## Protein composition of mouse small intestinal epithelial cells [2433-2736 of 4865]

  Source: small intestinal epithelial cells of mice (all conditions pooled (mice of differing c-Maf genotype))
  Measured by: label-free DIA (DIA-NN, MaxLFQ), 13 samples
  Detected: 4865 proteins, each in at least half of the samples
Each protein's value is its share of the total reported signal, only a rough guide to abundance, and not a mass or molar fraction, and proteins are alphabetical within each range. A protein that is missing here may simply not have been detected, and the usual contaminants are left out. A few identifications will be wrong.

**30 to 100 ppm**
AP2-associated protein kinase 1 (Aak1); Angio-associated migratory protein (Aamp); Alanine--tRNA ligase, mitochondrial (Aars2); ATP-binding cassette sub-family G member 8 (Abcg8); sn-1-specific diacylglycerol lipase ABHD11 (Abhd11); Acyl-CoA-binding domain-containing protein 5 (Acbd5); Peroxisomal succinyl-coenzyme A thioesterase (Acot4); Acyl-coenzyme A thioesterase 9, mitochondrial (Acot9); Lysosomal acid phosphatase (Acp2); Acetyl-coenzyme A synthetase, cytoplasmic (Acss2); Beta-centractin (Actr1b); Androgen-dependent TFPI-regulating protein (Adtrp); Afadin (Afdn); 1-acyl-sn-glycerol-3-phosphate acyltransferase delta (Agpat4); Aminoacyl tRNA synthase complex-interacting multifunctional protein 2 (Aimp2); Aldo-keto reductase family 1, member C19 (Akr1c19); Ankyrin repeat and SAM domain-containing protein 4B (Anks4b); Acidic leucine-rich nuclear phosphoprotein 32 family member E (Anp32e); Adenine nucleotide translocase lysine N-methyltransferase (Antkmt); AP-3 complex subunit sigma-1 (Ap3s1); Amyloid-beta precursor protein (App); Arginine and glutamate-rich protein 1 (Arglu1); Rho GTPase-activating protein 5 (Arhgap5); Histone chaperone ASF1B (Asf1b); Argininosuccinate lyase (Asl); Argininosuccinate synthase (Ass1); V-type proton ATPase subunit C 1 (Atp6v1c1).
V-type proton ATPase subunit H (Atp6v1h); Transcriptional regulator ATRX (Atrx); Bromodomain adjacent to zinc finger domain protein 2A (Baz2a); Bromodomain-containing protein 3 (Brd3/Brd4); Calmodulin-like protein 4 (Calml4); Cell cycle and apoptosis regulator protein 2 (Ccar2); Mitochondrial potassium channel (Ccdc51); Cyclin-dependent kinase 11B (Cdk11b); Chromatin target of PRMT1 protein (Chtop); Chloride channel CLIC-like protein 1 (Clcc1); C-type lectin domain family 2 member H (Clec2h); Mitochondrial disaggregase (Clpb); Citramalyl-CoA lyase, mitochondrial (Clybl); Carboxymethylenebutenolidase homolog (Cmbl); CCR4-NOT transcription complex subunit 1 (Cnot1); Protein cordon-bleu (Cobl); Conserved oligomeric Golgi complex subunit 6 (Cog6); Procollagen galactosyltransferase 1 (Colgalt1); COP9 signalosome complex subunit 5 (Cops5); COP9 signalosome complex subunit 6 (Cops6); Protoheme IX farnesyltransferase, mitochondrial (Cox10); Cyclic AMP-responsive element-binding protein 1 (Creb1); Crk-like protein (Crkl); Casein kinase I isoform gamma-1 (Csnk1g1/Csnk1g3); Cystatin-C (Cst3); Cytochrome P450 (Cyp2b13); Cytochrome P450 2C55 (Cyp2c55).
Cytochrome P450 CYP4F16 (Cyp4f16); Dynactin subunit 1 (Dctn1); Dynactin subunit 3 (Dctn3); Dihydrofolate reductase (Dhfr); Death-inducer obliterator 1 (Dido1); Exosome complex exonuclease RRP44 (Dis3); DnaJ homolog subfamily C member 7 (Dnajc7); DnaJ homolog subfamily C member 8 (Dnajc8); Developmentally-regulated GTP-binding protein 1 (Drg1); Developmentally-regulated GTP-binding protein 2 (Drg2); Etoposide-induced protein 2.4 (Ei24); Eukaryotic translation initiation factor 1 (Eif1/Eif1b); Interferon-induced, double-stranded RNA-activated protein kinase (Eif2ak2); Translation initiation factor eIF2B subunit beta (Eif2b2); Eukaryotic translation initiation factor 2 subunit 3, Y-linked (Eif2s3y); Eukaryotic translation initiation factor 4H (Eif4h); Zinc phosphodiesterase ELAC protein 2 (Elac2); Endonuclease domain-containing 1 protein (Endod1); Ephrin type-B receptor 3 (Ephb3/Ephb4/Ephb2/…); Receptor tyrosine-protein kinase erbB-3 (Erbb3); Endoplasmic reticulum lectin 1 (Erlec1); Espin (Espn); Exosome complex component 10 (Exosc10); FAS-associated factor 1 (Faf1); Family with sequence similarity 8, member A1 (Fam8a1); FERM, ARHGEF and pleckstrin domain-containing protein 1 (Farp1); FAT atypical cadherin 1 (Fat1).
Fermitin family homolog 1 (Fermt1); Far upstream element (FUSE)-binding protein 3 (Fubp3); Plasma alpha-L-fucosidase (Fuca2); Polypeptide N-acetylgalactosaminyltransferase 3 (Galnt3); Polypeptide N-acetylgalactosaminyltransferase 5 (Galnt5); Polypeptide N-acetylgalactosaminyltransferase 6 (Galnt6); GTPase IMAP family member 4 (Gimap4); Glycolipid transfer protein (Gltp); Guanine nucleotide-binding protein G(I)/G(S)/G(O) subunit gamma-5 (Gng5); Glucosamine-6-phosphate deaminase 1 (Gnpda1); Golgi integral membrane protein 4 (Golim4); Golgi phosphoprotein 3-like (Golph3l); Golgi SNAP receptor complex member 2 (Gosr2); Gephyrin (Gphn); COP9 signalosome complex subunit 1 (Gps1); G-rich sequence factor 1 (Grsf1); Glutathione S-transferase A3 (Gsta3); Glutathione S-transferase Mu 3 (Gstm3); Glutathione S-transferase theta-1 (Gstt1); Guanylate kinase (Guk1); H-2 class I histocompatibility antigen, D-37 alpha chain (H2-T23); Histidine--tRNA ligase, mitochondrial (Hars2); Non-histone chromosomal protein HMG-17 (Hmgn2); Heterogeneous nuclear ribonucleoprotein H3 (Hnrnph3); Heparan sulfate 2-O-sulfotransferase 1 (Hs2st1); Heat shock 70 kDa protein 13 (Hspa13); Heat shock 70 kDa protein 14 (Hspa14).
Gamma-interferon-inducible lysosomal thiol reductase (Ifi30); Interferon-induced protein with tetratricpeptide repeats 1B-like 1 (Ifit1bl1); Immunoglobulin heavy variable 1-47 (Ighv1-47); Immunoglobulin heavy variable 5-16 (Ighv5-16); Immunoglobulin kappa variable 10-96 (Igkv10-96); Immunoglobulin kappa chain variable 19-93 (Igkv19-93); Immunoglobulin kappa variable 6-32 (Igkv6-32); Immunoglobulin lambda constant 1 (Iglc1); Interleukin-10 receptor subunit beta (Il10rb); U3 small nucleolar ribonucleoprotein protein IMP4 (Imp4); Insulin receptor (Insr); Inter-alpha-trypsin inhibitor heavy chain H2 (Itih2); Inosine triphosphate pyrophosphatase (Itpa); Protein jagunal homolog 1 (Jagn1); 3-ketodihydrosphingosine reductase (Kdsr); Uncharacterized protein KIAA2013 (Kiaa2013); Importin subunit alpha-4 (Kpna3); KRR1 small subunit processome component homolog (Krr1); Kinectin (Ktn1); Endoribonuclease LACTB2 (Lactb2); Leucine carboxyl methyltransferase 1 (Lcmt1); LEM domain-containing protein 2 (Lemd2); Phospholysine phosphohistidine inorganic pyrophosphate phosphatase (Lhpp); Octanoyl-[acyl-carrier-protein]:protein N-octanoyltransferase LIPT2, mitochondrial (Lipt2); Leucyl-cystinyl aminopeptidase (Lnpep); Endoplasmic reticulum junction formation protein lunapark (Lnpk); Alpha-2-macroglobulin receptor-associated protein (Lrpap1).
Leucine-rich repeat-containing protein 19 (Lrrc19); U6 snRNA-associated Sm-like protein LSm7 (Lsm7); Cell growth-regulating nucleolar protein (Lyar); Acyl-protein thioesterase 2 (Lypla2); Microtubule-actin cross-linking factor 1, isoforms 1/2/3/4 (Macf1); Lysosomal alpha-mannosidase (Man2b1); Microtubule-associated protein 4 (Map4); Ensconsin (Map7); DNA replication licensing factor MCM3 (Mcm3); Malignant T-cell-amplified sequence 1 (Mcts1); Methionine aminopeptidase 2 (Metap2); Mitofusin-1 (Mfn1); Multiple inositol polyphosphate phosphatase 1 (Minpp1); Protein MIX23 (Mix23); MOB kinase activator 1B (Mob1b/Mob1a); Methylthioribose-1-phosphate isomerase (Mri1); Large ribosomal subunit protein uL14m (Mrpl14); Large ribosomal subunit protein bL32m (Mrpl32); Large ribosomal subunit protein mL43 (Mrpl43); Large ribosomal subunit protein mL44 (Mrpl44); Large ribosomal subunit protein mL48 (Mrpl48); Large ribosomal subunit protein mL49 (Mrpl49); Large ribosomal subunit protein mL53 (Mrpl53); Small ribosomal subunit protein uS17m (Mrps17); Small ribosomal subunit protein bS21m (Mrps21); Small ribosomal subunit protein mS26 (Mrps26); Translation initiation factor IF-2, mitochondrial (Mtif2).
Poly(A) RNA polymerase, mitochondrial (Mtpap); Unconventional myosin-XVIIIa (Myo18a); Unconventional myosin-Ic (Myo1c); RNA cytidine acetyltransferase (Nat10); N-acetyltransferase 8 (Nat8); Nuclear cap-binding protein subunit 1 (Ncbp1); NADH dehydrogenase [ubiquinone] 1 alpha subcomplex subunit 1 (Ndufa1); NADH dehydrogenase [ubiquinone] 1 alpha subcomplex subunit 3 (Ndufa3); Acyl carrier protein, mitochondrial (Ndufab1); NADH dehydrogenase [ubiquinone] 1 beta subcomplex subunit 8, mitochondrial (Ndufb8); Sialidase-1 (Neu1); NFU1 iron-sulfur cluster scaffold homolog, mitochondrial (Nfu1); Neuroguidin (Ngdn); RNA-binding protein NOB1 (Nob1); H/ACA ribonucleoprotein complex subunit 3 (Nop10); Nostrin (Nostrin); Nucleoplasmin-3 (Npm3); GTPase NRas (Nras/Hras); Peroxisomal coenzyme A diphosphatase NUDT7 (Nudt7); Nucleoporin NUP188 (Nup188); Nuclear pore complex protein Nup50 (Nup50); ADP-ribose glycohydrolase OARD1 (Oard1); tRNA N6-adenosine threonylcarbamoyltransferase (Osgep); Platelet-activating factor acetylhydrolase 2, cytoplasmic (Pafah2); Serine/threonine-protein kinase PAK 2 (Pak2); InaD-like protein (Patj); Ethanolamine-phosphate cytidylyltransferase (Pcyt2).
Programmed cell death protein 6 (Pdcd6); 2',5'-phosphodiesterase 12 (Pde12); Pyruvate dehydrogenase protein X component, mitochondrial (Pdhx); Sister chromatid cohesion protein PDS5 homolog B (Pds5b); Pescadillo homolog (Pes1); Peroxisome assembly protein 26 (Pex26); Peptidoglycan recognition protein 1 (Pglyrp1); Peptidyl-prolyl cis-trans isomerase NIMA-interacting 1 (Pin1); Peptidyl-prolyl cis-trans isomerase NIMA-interacting 4 (Pin4); 5'-3' exonuclease PLD3 (Pld3); DNA-directed RNA polymerase II subunit RPB2 (Polr2b); DNA-directed RNA polymerase II subunit RPB3 (Polr2c); DNA-directed RNA polymerases I, II, and III subunit RPABC1 (Polr2e); Amidophosphoribosyltransferase (Ppat); Protein phosphatase 1B (Ppm1b); Protoporphyrinogen oxidase (Ppox); Protein phosphatase 1 regulatory subunit 1B (Ppp1r1b); Protein phosphatase 1 regulatory subunit 7 (Ppp1r7); Serine/threonine-protein phosphatase 2A 55 kDa regulatory subunit B alpha isoform (Ppp2r2a); Serine/threonine-protein phosphatase 2A 56 kDa regulatory subunit gamma isoform (Ppp2r5c); Serine/threonine-protein phosphatase 4 catalytic subunit (Ppp4c); Polyglutamine-binding protein 1 (Pqbp1); Protein kinase C beta type (Prkcb); Pre-mRNA-processing factor 40 homolog A (Prpf40a); Pre-mRNA-processing factor 6 (Prpf6); Phosphoserine aminotransferase (Psat1); 26S proteasome non-ATPase regulatory subunit 4 (Psmd4).
26S proteasome non-ATPase regulatory subunit 5 (Psmd5); Periodic tryptophan protein 2 homolog (Pwp2); Glutamyl-tRNA(Gln) amidotransferase subunit A, mitochondrial (Qrsl1); Ras-related protein Rab-27B (Rab27b); Ras-related protein Rab-3D (Rab3d); Ras-related protein Rab-4B (Rab4b); Ras-related protein Rab-9A (Rab9a); UV excision repair protein RAD23 homolog B (Rad23b); Ras-related protein Rap-2a (Rap2a/Rap2c); Pre-mRNA-splicing factor RBM22 (Rbm22); RNA-binding protein 25 (Rbm25); RNA-binding protein 5 (Rbm5); Retinol dehydrogenase 13 (Rdh13); Receptor expression-enhancing protein 3 (Reep3); Rab15 effector protein (Rep15); Regucalcin (Rgn); Telomere-associated protein RIF1 (Rif1); Receptor-interacting serine/threonine-protein kinase 1 (Ripk1); mRNA cap guanine-N(7) methyltransferase (Rnmt); Replication protein A 70 kDa DNA-binding subunit (Rpa1); Replication protein A 32 kDa subunit (Rpa2); Ribosome production factor 2 homolog (Rpf2); Large ribosomal subunit protein eL37 (Rpl37); Ras-related GTP-binding protein D (Rragd/Rragc); RRP12-like protein (Rrp12); U3 small nucleolar RNA-interacting protein 2 (Rrp9); Retinoic acid receptor RXR-alpha (Rxra).
Protein S100-A6 (S100a6); Syndecan-4 (Sdc4); Sec24-related gene family, member D (S. cerevisiae) (Sec24d); Nucleoporin SEH1 (Seh1l); O-phosphoseryl-tRNA(Sec) selenium transferase (Sepsecs); Septin-11 (Septin11); Alpha-1-antitrypsin 1-2 (Serpina1b/Serpina1d/Serpina1e); Splicing factor 3B subunit 4 (Sf3b4); Splicing factor 3B subunit 5 (Sf3b5); Sphingosine-1-phosphate phosphatase 1 (Sgpp1); Adapter Sh3bgrl (Sh3bgrl); Sickle tail protein (Skt); Solute carrier family 13 member 2 (Slc13a2); Solute carrier family 25 member 35 (Slc25a35); Sodium-coupled monocarboxylate transporter 1 (Slc5a8); Sodium- and chloride-dependent taurine transporter (Slc6a6); Y+L amino acid transporter 1 (Slc7a7); SWI/SNF complex subunit SMARCC1 (Smarcc1); Structural maintenance of chromosomes protein 2 (Smc2); Structural maintenance of chromosomes protein 4 (Smc4); U5 small nuclear ribonucleoprotein 40 kDa protein (Snrnp40); U2 small nuclear ribonucleoprotein B'' (Snrpb2); Sorting nexin-5 (Snx5); Spindlin-1 (Spin1); Serine/arginine repetitive matrix protein 1 (Srrm1); Serine/arginine-rich splicing factor 10 (Srsf10); Serine/arginine-rich splicing factor 9 (Srsf9).
Alpha-N-acetylgalactosaminide alpha-2,6-sialyltransferase 2 (St6galnac2); Metalloreductase STEAP3 (Steap3); E3 ubiquitin-protein ligase CHIP (Stub1); Syntaxin-binding protein 2 (Stxbp2); Sulfotransferase 1 family member D1 (Sult1d1); SUN domain-containing protein 1 (Sun1); Transcription elongation factor SPT4-A (Supt4h1a/Supt4h1b); Sushi domain-containing protein 2 (Susd2); Symplekin (Sympk); Tax1-binding protein 3 (Tax1bp3); L-threonine aldolase (Tha1); THO complex subunit 2 (Thoc2); THO complex subunit 6 homolog (Thoc6); Transmembrane channel-like protein 5 (Tmc5); Transportin-3 (Tnpo3); Tripeptidyl-peptidase 1 (Tpp1); Tumor necrosis factor receptor type 1-associated DEATH domain protein (Tradd); Trafficking protein particle complex subunit 4 (Trappc4); TRIO and F-actin-binding protein (Triobp); Translin (Tsn); UDP-N-acetylhexosamine pyrophosphorylase-like protein 1 (Uap1l1); Ubiquitin-fold modifier-conjugating enzyme 1 (Ufc1); Ubiquitin carboxyl-terminal hydrolase 15 (Usp15); Vasodilator-stimulated phosphoprotein (Vasp); Vacuolar protein sorting-associated protein 45 (Vps45); WD repeat domain 36 (Wdr36); WD repeat-containing protein 43 (Wdr43).
WD repeat-containing protein 5 (Wdr5); WD repeat-containing protein 82 (Wdr82); Tyrosine--tRNA ligase, mitochondrial (Yars2); Protein YIF1A (Yif1a); Zinc finger CCCH domain-containing protein 15 (Zc3h15); Zinc finger CCCH domain-containing protein 18 (Zc3h18); Centromere/kinetochore protein zw10 homolog (Zw10).